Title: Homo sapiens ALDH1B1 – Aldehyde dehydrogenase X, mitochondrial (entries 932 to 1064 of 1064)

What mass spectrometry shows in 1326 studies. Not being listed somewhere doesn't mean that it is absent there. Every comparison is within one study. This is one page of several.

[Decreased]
• GC7 vs untreated, in human DU145 prostate cancer cells: 1.7x (n=3)
• embryoid bodies vs iPSCs, in embryoid bodies differentiated from human hi12 iPSCs vs human hi12 induced pluripotent stem cells: 1.7x (n=3)
• embryoid body differentiation vs undifferentiated stem cells, in embryoid bodies differentiated from human HS980 embryonic stem cells vs human HS980 embryonic stem cells: 1.6x (n=3)
• neoplastic parenchyma vs histologically healthy acinar parenchyma, in microdissected parenchymal regions of pancreas from pancreatic ductal adenocarcinoma patients: 2.2x (n=9)
• COX6B1 knockout vs wild type, in human HEK293 cells: 1.7x (n=3)
• day 12 of hepatogenic differentiation vs day 0 undifferentiated, in human induced pluripotent stem cells undergoing hepatogenic differentiation: 3.7x (n=4)
• day 12 of HC3X differentiation vs day 0 undifferentiated, in human induced pluripotent stem cells undergoing hepatogenic differentiation: 2.2x (n=4)
• HNF4A DNA-binding domain deletion vs wild type, at day 16, in immature hepatocytes (day 16 of differentiation) derived from human embryonic stem cells: 2.2x (n=4)
• elesclomol with CuCl2 vs vehicle (DMSO), in human HT-1080 fibrosarcoma cells: 2.1x (n=3)
• PSTK knockout vs wild type, both treated with BSO, in human HT-1080 cells: 1.6x (n=5)
• day 1 vs day 0 of neuronal differentiation, in H9 human embryonic stem cells differentiating into induced neurons by NGN2 induction: 1.4x (n=2)
• day 2 vs day 0 of neuronal differentiation, in H9 human embryonic stem cells differentiating into induced neurons by NGN2 induction: 1.6x (n=2)
• day 4 vs day 0 of neuronal differentiation, in H9 human embryonic stem cells differentiating into induced neurons by NGN2 induction: 1.6x (n=2)
• day 6 vs day 0 of neuronal differentiation, in H9 human embryonic stem cells differentiating into induced neurons by NGN2 induction: 1.6x (n=2); this study has 3 more such comparisons
• 9 days of differentiation vs undifferentiated iPSCs, in human iPSC-derived NGN2-induced glial-free excitatory neurons (igNeurons) differentiated from iPSCs: 1.7x (n=3)
• aneurysm tissue without thrombus vs control aorta, in infrarenal abdominal aorta tissue from human adults: 3.4x (n=5)
• Crohn's disease vs healthy control, in intestinal biopsies (ileum or colon) from newly diagnosed, treatment-naive patients and healthy controls: 1.8x (n=67)
• day 17 of differentiation vs day 0, in human induced pluripotent stem cells differentiated into keratinocytes in culture: 1.7x (n=5)
• day 10 of neuronal differentiation vs undifferentiated iPSCs, in human KOLF2.1J iPSCs differentiated into neurons in culture: 1.5x (n=5)
• day 14 of neuronal differentiation vs undifferentiated iPSCs, in human KOLF2.1J iPSCs differentiated into neurons in culture: 2.4x (n=5)
• day 21 of neuronal differentiation vs undifferentiated iPSCs, in human KOLF2.1J iPSCs differentiated into neurons in culture: 2.1x (n=5)
• day 28 of neuronal differentiation vs undifferentiated iPSCs, in human KOLF2.1J iPSCs differentiated into neurons in culture: 2x (n=5)
• day 3 vs day 0 of doxycycline-induced NGN3 differentiation, in human NGN3-inducible iPSC-derived neurons (NGN3m line) differentiated in culture: 2x (n=3)
• day 9 of differentiation vs day 0 iPSCs, in human Ff-I01 iPSCs differentiated into hepatocyte-like cells in 2D culture: 1.6x (n=3)
• day 11 of differentiation vs day 0 iPSCs, in human Ff-I01 iPSCs differentiated into hepatocyte-like cells in 2D culture: 2.3x (n=3)
• day 13 of differentiation vs day 0 iPSCs, in human Ff-I01 iPSCs differentiated into hepatocyte-like cells in 2D culture: 2.6x (n=3)
• day 17 of differentiation vs day 0 iPSCs, in human Ff-I01 iPSCs differentiated into hepatocyte-like cells in 2D culture: 3.2x (n=2)
• day 21 of differentiation vs day 0 iPSCs, in human Ff-I01 iPSCs differentiated into hepatocyte-like cells in 2D culture: 4.2x (n=3)
• chronic BRAF-inhibitor resistant vs parental, both DMSO-treated, in human K029A melanoma cells: 1.5x (n=3)
• MYLIP knockdown vs non-targeting control, in lysosomes isolated by Lyso-IP from human K562 CRISPRi cells (total lysosomal extract): 1.4x (n=3)
• hepatocellular carcinoma tumor vs adjacent non-tumor tissue, in liver tissue from patients with hepatocellular carcinoma: 4.8x (n=124)
• hepatocellular carcinoma tumor vs matched adjacent non-tumor tissue, in liver tissue of hepatocellular carcinoma patients: 4.1x (n=8)
• lymphocyte-rich hepatocellular carcinoma vs adjacent normal tissue, in formalin-fixed paraffin-embedded liver tissue from patients with hepatocellular carcinoma: 2.8x (n=13)
• hepatocellular carcinoma tumor vs adjacent non-tumorous liver, in immune cell-depleted cell pellets (tumor, hepatocyte and stromal cells) from liver tissue of patients with hepatocellular carcinoma: 1.5x (n=29)
• severe alcohol-related hepatitis vs healthy liver, in RIPA-soluble protein fraction of human liver tissue: 1.8x (n=11)
• severe alcohol-related hepatitis vs alcohol-related cirrhosis, in RIPA-insoluble protein fraction of human liver tissue: 2.2x (n=11)
• day 15 of differentiation vs day 0, wild type, in human LUHMES cells differentiated towards neurons in culture: 1.6x (n=3)
• long-term estrogen-deprived (LTED) vs parental, both serum-starved and unstimulated, in human MCF7 breast cancer cells: 1.5x (n=3)
• long-term estrogen-deprived (LTED) cells in their own estrogen-free medium vs parental cells in normal medium, in human MCF7 breast cancer cells: 1.6x (n=3)
• long-term estrogen deprivation vs parental regular medium, in human MCF7 breast cancer cells: 1.6x (n=3)
• TR-57 (150 nM, 48 h) vs DMSO vehicle, in human MDA-MB-231 triple-negative breast cancer cells: 2.3x (n=11)
• MDA-MB-231 triple-negative breast cancer cells vs non-tumorigenic MCF-10A cells, in human MDA-MB-231 breast cancer cells vs human MCF-10A breast epithelial cells: 3.1x (n=9)
• formalin-fixed paraffin-embedded vs fresh frozen preservation, in WHO grade I meningioma tumour tissue from patients: 1.8x (n=8)
• neural progenitor cells vs pluripotent stem cells, in neural progenitor cells differentiated from human induced pluripotent stem cells vs human induced pluripotent stem cells: 2.7x (n=6)
• pancreatoblastoma vs normal, in formalin-fixed paraffin-embedded pancreas tissue from people: 3x (n=9)
• PC3 prostate cancer cells vs benign RWPE-1 cells, both in MEM, in human PC3 prostate cancer cells vs human RWPE-1 benign prostate epithelial cells: 1.5x (n=3)
• STAU1 knockdown vs control, in human RD embryonal rhabdomyosarcoma cells: 1.5x (n=3)
• periprosthetic joint infection vs non-infectious arthroplasty failure, in sonicate fluid from arthroplasty components removed at revision surgery from people: 3.3x (n=24)
• 8 days vs 0 min of differentiation, in human pluripotent stem cells differentiating into cerebral organoids: 1.4x (n=4)
• PMA-differentiated M0 macrophages vs undifferentiated THP-1 monocytes, in PMA-differentiated human THP-1 macrophages vs human THP-1 cells: 1.7x (n=3)
• prostratin vs untreated, in human U1 promonocytic cells latently infected with HIV-1: 1.5x (n=3)
• DON plus prostratin vs untreated, in human U1 promonocytic cells latently infected with HIV-1: 1.3x (n=3)

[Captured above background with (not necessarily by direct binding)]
• ILS-1 probe with UV crosslinking vs DMSO, in avidin pull-downs of the soluble fraction from human A549 cells: 2.8x (n=6)
• ILS-2 probe vs DMSO, in avidin pull-downs of the soluble fraction from human A549 cells: 4.1x (n=6)
• HA-SARS-CoV-2 ORF3 pull-down vs control pull-down, in anti-HA pull-downs from human A549 cells expressing HA-tagged viral proteins: 2.5x (n=4)
• HA-SARS-CoV ORF8 pull-down vs control pull-down, in anti-HA pull-downs from human A549 cells expressing HA-tagged viral proteins: 2.7x (n=4)
• HA-SARS-CoV ORF3b pull-down vs control pull-down, in anti-HA pull-downs from human A549 cells expressing HA-tagged viral proteins: 3.4x (n=4)
• NCAP-GFP-His pull-down vs GFP-His alone, both after 100 µM arsenite for 1 h, in anti-His pull-downs from human A549 lung carcinoma cells transfected with GFP-His-tagged constructs: quantified only in NCAP, arsenite (n=3)
• V5-FFAR2 pull-down vs V5-EGFP pull-down, both after IFNα, in anti-V5 pull-downs from human A549 cells expressing doxycycline-induced V5-tagged proteins: quantified only in FFAR2 IFN (n=3)
• TMEM192-HA Lyso-IP of wild type cells vs cells without HA tag, in anti-HA Lyso-IP from human ARPE19 cells: 2.4x (n=4)
• GFP-ERCC1 R156W pull-down vs GFP alone, untreated, in anti-GFP pull-downs from human ERCC1-deficient cells expressing GFP constructs: 3.4x (n=4)
• GFP-ERCC1 R156W pull-down vs GFP alone, after UV, in anti-GFP pull-downs from human ERCC1-deficient cells expressing GFP constructs: 4x (n=4)
• MyrPalm-BirA* with biotin vs non-targeted BirA*, in streptavidin pull-downs from sucrose-gradient fractions of human cells expressing MyrPalm-BirA* vs streptavidin pull-downs from sucrose-gradient fractions of human cells expressing BirA*: quantified only in MyrPalm plus biotin (n=2)
• HSP27 immunoprecipitation vs beads-only control, in anti-HSP27 immunoprecipitations from human DU145 prostate cancer cells: 12x (n=3)
• BirA*-GR pull-down vs BirA* alone, both with dexamethasone, in BioID streptavidin pull-downs of BirA*-GR from human Flp-In T-REx 293 cells vs streptavidin pull-downs of BirA* control from human Flp-In T-REx 293 cells: 160x (n=2)
• UXT BioID vs EGFP BioID, with FBS, in streptavidin pull-downs of BioID-labelled proteins from human Flp-In T-REx 293 cells: 2.1x (n=3)
• UXT BioID vs EGFP BioID, starvation, in streptavidin pull-downs of BioID-labelled proteins from human Flp-In T-REx 293 cells: 2.5x (n=3)
• wild-type envelope pull-down vs control pull-down, in anti-FLAG pull-downs from human HaCaT keratinocytes expressing FLAG-tagged dengue virus envelope protein: quantified only in HaCaT WT E (n=3)
• E273T envelope pull-down vs control pull-down, in anti-FLAG pull-downs from human HaCaT keratinocytes expressing FLAG-tagged dengue virus envelope protein: quantified only in HaCaT E273T (n=3)
• TOM20-miniTurbo BioID vs CPT1A-miniTurbo BioID control, in streptavidin pull-downs of biotinylated proteins from human HCT116 cells expressing endogenous miniTurbo fusions: 2.3x (n=2)
• FAME immunoprecipitation vs negative control immunoprecipitation, in immunoprecipitates from human HEK293 cells expressing mouse FAME: 4.7x (n=6)
• GTPBP8-BirA* vs mitochondrial targeting sequence-BirA* control, in streptavidin pull-downs of biotinylated proteins from mitochondria of human HEK293 Flp-In T-REx cells expressing BirA* fusions: 4.6x (n=3)
• MTS-APEX2 labelling pull-down vs negative control, in streptavidin pull-downs of biotin-labelled proteins from human HEK293 cells expressing mitochondrial matrix-targeted APEX2: 16x (n=3)
• alkyne probe ABP816 pull-down vs DMSO, in streptavidin pull-downs of probe-labelled HEK293 cell lysate: 16x (n=3)
• HA-CCDC127 pull-down vs mock, both in FAM136A knockout cells, in anti-HA immunoprecipitates from human HEK293 Flp-In T-REx FAM136A knockout cells grown on glucose: quantified only in HA-CCDC127 (n=4)
• Halo-SAP25 1-200 pull-down vs Halo alone, in Halo-tag affinity purifications from transiently transfected human 293T cells: 31x (n=2)
• Halo-SAP25 del110-119 pull-down vs Halo alone, in Halo-tag affinity purifications from transiently transfected human 293T cells: 29x (n=3)
• GTPBP5::FLAG pull-down vs control HEK293T FLAG pull-down, in anti-FLAG pull-downs from mitochondria of human HEK293T Flp-In T-REx cells: quantified only in GTPBP5::FLAG bait (n=2)
• Strep-tagged ubiquitin pull-down vs empty beads, in Strep-Tactin pull-downs from human HEK293T whole cell extract: 5.6x (n=3)
• HA-NS1 (F103/M106, G184) pull-down vs untransfected control, in anti-HA pull-downs from human HEK293T cells: 9.5x (n=4)
• with hydroxylamine vs without hydroxylamine, in acyl-biotin exchange pull-downs from human HEK293T cells: 3.8x (n=2)
• EGFP-SEPT6 with RID-CA pull-down vs empty vector control, in anti-EGFP pull-downs from human HEK293T cells: 2.6x (n=3)
• AIFM1-HA pull-down vs mock, in anti-HA pull-downs from human HEK293T AIFM1 knockout cells: quantified only in AIFM1-HA (n=4)
• SunTag-tagged PFN1 C71G vs untagged PFN1 C71G, in streptavidin pull-downs from methanol-fixed human HEK293T cells expressing profilin 1 variants, labelled in trans with antibody-APEX2: 3.3x (n=3)
• SunTag-tagged PFN1 M114T vs untagged PFN1 M114T, in streptavidin pull-downs from methanol-fixed human HEK293T cells expressing profilin 1 variants, labelled in trans with antibody-APEX2: 2.4x (n=3)
• N3pSof probe (100 µM) vs DMSO, in probe-labelled protein enrichments from human HEK293T cells: 2.6x (n=4)
• N3pSof probe (200 µM) vs DMSO, in probe-labelled protein enrichments from human HEK293T cells: 4.9x (n=4)
• PRICKLE2 miniTurboID vs miniTurboID alone, in streptavidin pull-downs of biotinylated proteins from human HEK293 T-REx cells expressing miniTurboID-V5: 4.1x (n=5)
• HSP27 immunoprecipitation vs beads-only control, in anti-HSP27 immunoprecipitations from human LNCaP prostate cancer cells: 8.9x (n=3)
• IRF9-TurboID vs TurboID-GFP, both with IFN-α2 for 20 min, in streptavidin pull-downs of biotinylated proteins from human MRC-5/hTERT lung fibroblasts expressing TurboID fusions: 9.4x (n=3)
• IRF9-TurboID vs TurboID-GFP, both with IFN-α2 for 120 min, in streptavidin pull-downs of biotinylated proteins from human MRC-5/hTERT lung fibroblasts expressing TurboID fusions: 12x (n=3)
• STAT1-TurboID vs TurboID-GFP, no IFN-α2, in streptavidin pull-downs of biotinylated proteins from human MRC-5/hTERT lung fibroblasts expressing TurboID fusions: 3.1x (n=3)
• 673A-Ald probe pull-down vs DMSO no-probe control, in streptavidin pull-downs from human cells with doxycycline-induced NRAS Q61R expression after 14 days of senescence induction: 22x (n=4)
• HSP27 immunoprecipitation vs beads-only control, in anti-HSP27 immunoprecipitations from human PC-3 prostate cancer cells: 32x (n=3)
• HSP27 immunoprecipitation vs beads-only control, in anti-HSP27 immunoprecipitations from human PNT1A non-malignant prostate epithelial cells: 5.5x (n=3)
• HA-FLAG-CCNF pull-down vs HA-FLAG-TBC1D7 pull-down, in anti-HA pull-downs from human SH-SY5Y cells stably expressing HA-FLAG-tagged proteins: 2.7x (n=3)
• GFP-VPS4a pull-down vs GFP control pull-down, in anti-GFP pull-downs from human U2OS cells: quantified only in VPS4a bait (n=3)
• rucaparib-bead pull-down vs pull-down with free rucaparib competition, in human UWB1.289 BRCA1-null ovarian carcinoma cells, rucaparib-bead pull-downs: quantified only in UWB Ruca pulldown (n=3)

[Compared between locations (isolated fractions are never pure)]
• embryonal carcinoma cells vs foreskin fibroblasts, in Homo sapiens: 1.8x lower (n=3)
• primary adipocytes vs stromal vascular fraction, in Homo sapiens: 2x higher (n=7)
• membrane/organelle fraction vs cytosol, resting cells, in Homo sapiens CD4+ T cells: 4.4x higher (n=3)
• nucleus vs cytoplasm in mock-infected cells, in Homo sapiens cultured cells: 16x lower (n=4)
• supermeres vs extracellular vesicle pellet, 2D culture, in conditioned medium of human DiFi colorectal cancer cells: 6.1x lower (n=3)
• exomeres vs extracellular vesicle pellet, 3D culture, in conditioned medium of human DiFi colorectal cancer cells: 6.5x lower (n=3)
• supermeres vs extracellular vesicle pellet, 3D culture, in conditioned medium of human DiFi colorectal cancer cells: quantified only in EV pellet 3D (n=3)
• FOXJ1-positive vs FOXJ1-negative epithelium, in laser-microdissected epithelial cells from human fallopian tube lesions and high-grade serous carcinoma: 2.3x lower (n=25)
• fibroblasts vs embryonic stem cells, in Homo sapiens: 3x higher (n=3)
• fibroblastic focus vs adjacent alveoli, in Homo sapiens: 3.4x higher (n=6)
• fibroblastic foci vs IPF alveoli, in laser-capture microdissected formalin-fixed lung tissue from humans: 2.9x higher (n=12)
• foreskin fibroblasts vs H9 embryonic stem cells, in Homo sapiens: 1.4x lower (n=3)
• tumor cell regions vs cancer-associated fibroblast regions, in Homo sapiens: 3.1x lower (n=3)
• nuclear fraction vs cytoplasmic fraction, in Homo sapiens HEK293F cells: quantified only in cytoplasm input (n=4)
• microsomes vs cell lysate, in human HEK293T cells expressing cleavable epitope-tagged REEP5: 3.5x lower (n=3)
• microsomes vs cell lysate, in human HEK293T cells expressing cleavable epitope-tagged SEC61b: 4.6x lower (n=3)
• hepatic stellate cells vs hepatocytes, in Homo sapiens: 7.5x lower (n=3)
• HepG2 cells vs PH5CH hepatocytes, in Homo sapiens: 14x higher (n=3)
• HLE cells vs PH5CH hepatocytes, in Homo sapiens: 2.8x lower (n=3)
• HT-29 cells vs iPSCs, in Homo sapiens: 1.5x lower (n=3)
• Huh-7 Lunet hepatoma cells vs HEK293 cells, in Homo sapiens: 5.6x lower (n=4)
• HUVECs vs iPSCs, in Homo sapiens: 4.8x lower (n=3)
• neurites vs somata, wild-type ZNF804A, in Homo sapiens iPSC-derived cortical neurons: 1.6x lower (n=5)
• liver sinusoidal endothelial cells vs hepatocytes, in Homo sapiens: 58x lower (n=3)
• blood vessels vs alveoli, in laser-microdissected formalin-fixed paraffin-embedded lung sections from people with idiopathic pulmonary fibrosis: 4.9x higher (n=3)
• MoVes vs small EVs, in extracellular vesicles from human MDA-MB-231 breast cancer cells: 9.6x higher (n=3)
• nucleus vs whole cell input, in human neural stem cells: 3.7x lower (n=4)
• nucleus vs cytosol, in human neural stem cells: 4.3x lower (n=4)
• hSYN1::dTomato+ neurons vs SOX2::EGFP+ progenitors at day 120, in Homo sapiens: 1.5x higher (n=3)
• stroma vs tumor epithelium, in Homo sapiens: 3.9x higher (n=15)
• type II vs type I fibers, before training, in Homo sapiens skeletal muscle: 1.6x higher (n=12)
• tumor cell compartment vs stroma compartment, primary tumor, in Homo sapiens: 8.1x lower (n=12)
• subacromial bursa vs supraspinatus tendon, in Homo sapiens: 1.7x higher (n=7)
• fibroblast-like synoviocytes vs mesenchymal stromal cells, in Homo sapiens: 2.7x lower (n=5)

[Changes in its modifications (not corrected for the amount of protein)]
• K506 acetylation (P30837): HDAC3 knockout with catalytically inactive HDAC3 vs wild type, in human HAP1 cells: 1.5x lower (n=3)